Rattus norvegicus Polyadenylate-binding protein (Pabpc6)

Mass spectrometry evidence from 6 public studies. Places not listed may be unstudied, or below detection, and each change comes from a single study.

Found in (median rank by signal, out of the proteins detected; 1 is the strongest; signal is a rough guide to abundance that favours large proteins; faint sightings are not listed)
PC12 cells	rank 250 of 3600 (1 study)
R28 cells	rank 430 of 4200 (1 study)
spermatids	rank 440 of 4200 (1 study)
bone marrow mesenchymal stromal cells	rank 760 of 7300 (1 study)
spermatocytes	rank 610 of 4300 (1 study)
lung	rank 680 of 5100 (1 study)
testis	rank 740 of 4400 (2 studies, 120 to 1400)
skeletal muscle	rank 870 of 3400 (1 study)

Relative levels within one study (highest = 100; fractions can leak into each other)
testis 100, kidney 21, lung 19, skeletal muscle 13

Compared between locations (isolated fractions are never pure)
testis vs kidney, in Rattus norvegicus: 4.9× higher (n=4)